Pdcd4 (Programmed cell death protein 4) in Rattus norvegicus

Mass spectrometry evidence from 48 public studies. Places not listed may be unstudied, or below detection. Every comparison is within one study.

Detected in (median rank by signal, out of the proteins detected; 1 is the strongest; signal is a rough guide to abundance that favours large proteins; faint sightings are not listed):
• thymus  #410 of 3800 (1 study)
• spermatids  #740 of 4200 (1 study)
• spleen  #640 of 2600 (1 study)
• spermatocytes  #920 of 4300 (1 study)
• ovary  #790 of 2400 (1 study)
• heart primordium  #1400 of 7200 (1 study)
• submandibular gland  #1200 of 4700 (1 study)
• neurointermediate lobe of pituitary  #1500 of 7400 (2 studies, 1400 to 1700)
• colon  #760 of 1800 (1 study)
• testis  #1000 of 3000 (4 studies, 780 to 1200)
• lung  #1400 of 5100 (3 studies, 1400 to 2500)
• cultured neuronal cells  #1600 of 6300 (1 study)
• PC12 cells  #1300 of 3600 (3 studies, 380 to 1300)
• NR8383 cells  #1700 of 6000 (1 study)
• Sertoli cells  #1500 of 4400 (1 study)
• R28 cells  #1600 of 4200 (1 study)
• INS-1E cells  #2600 of 10000 (1 study)
• oligodendrocyte precursor cells  #1600 of 3400 (1 study)
• skeletal muscle  #1700 of 3400 (1 study)
• primitive heart tube  #2700 of 7100 (1 study)
• cortical neurons  #2200 of 4700 (1 study)
• kidney  #2700 of 6200 (4 studies, 1900 to 3400)
• spinal cord  #2700 of 6000 (2 studies, 2300 to 3000)
• glomerulus  #2800 of 6200 (1 study)
• prostate  #2200 of 3900 (1 study)
• liver  #2200 of 3900 (4 studies, 2100 to 2600)
• lateral septum  #2300 of 3800 (1 study)
• heart  #3000 of 5500 (4 studies, 2400 to 3300)
• trigeminal ganglion  #2800 of 4800 (1 study)
• bone marrow mesenchymal stromal cells  #3700 of 7300 (1 study)
• cerebellum molecular layer  #3200 of 5100 (1 study)
• hippocampus  #3900 of 7300 (2 studies, 3600 to 4200)
• INS-1 cells  #3300 of 5000 (1 study)
• kidney tubules  #3600 of 5900 (1 study)
• left atrium  #3800 of 5600 (1 study)
• right atrium  #4000 of 5700 (1 study)
• frontal cortex  #4500 of 6700 (1 study)

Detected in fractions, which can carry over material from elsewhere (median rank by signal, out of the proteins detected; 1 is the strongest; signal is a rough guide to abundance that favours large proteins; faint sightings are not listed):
• INS-1E cells, membranes  #2200 of 9300 (1 study)

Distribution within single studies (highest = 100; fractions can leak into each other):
• spleen 100, testis 65, lung 27, kidney 15, down to liver 8
• testis 100, lung 45, kidney 32, skeletal muscle 32
• fractions of INS-1E cells: membranes 100, cytoplasm 96, whole 83, nucleus 37

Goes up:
• 7-day myotubes vs undifferentiated myoblasts — membrane-enriched fraction of rat L6 myoblast cell line differentiated into myotubes — 1.3x (n=3)

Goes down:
• angiotumoroid (tumor cells plus microvascular fragments) vs microvascular fragment spheroid — angiotumoroids of primary rat breast tumor cells co-cultured with adipose-derived microvascular fragments in low-attachment culture vs spheroids of rat adipose-derived microvascular fragments grown in low-attachment culture — 1.7x (n=4)
• thapsigargin 200 nM (16 h) vs untreated — rat INS-1E insulinoma cells — 2.1x (n=2)
• thapsigargin 200 nM (24 h) vs untreated — rat INS-1E insulinoma cells — 2.2x (n=2)
• 3 h after oleic acid vs before treatment — lung tissue of rats — 1.6x (n=3)
• 6 h after oleic acid vs before treatment — lung tissue of rats — 1.6x (n=3)
• iE-DAP (24 h) vs untreated — rat alveolar macrophage NR8383 cells — 3.3x (n=4)
• iE-DAP with CDX vs iE-DAP alone — rat alveolar macrophage NR8383 cells — 2.2x (n=4)
• ATG5 knockout vs wild type — rat PC12 cells (total cell lysate) — 1.6x (n=3)
• cryoapplication spinal cord injury site vs intact (15 h) — spinal cord of adult Sprague-Dawley rats — 2.5x (n=2)

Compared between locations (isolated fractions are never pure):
• defect callus with scaffold vs contralateral bone, diabetic rats, 21 days — femoral bone tissue of rats — 1.6x lower (n=4)
• nucleus vs total lysate — Rattus norvegicus INS-1E cells — 2.1x lower (n=3)
• testis vs liver, both fresh frozen — Rattus norvegicus — 4.6x higher (n=4)
• testis vs kidney — Rattus norvegicus — 3.2x higher (n=4)

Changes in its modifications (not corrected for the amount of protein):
• S457 phosphorylation (Q9JID1): hyperosmotic stress vs untreated — differentiated rat L6 myotubes — 2.4x higher (n=3)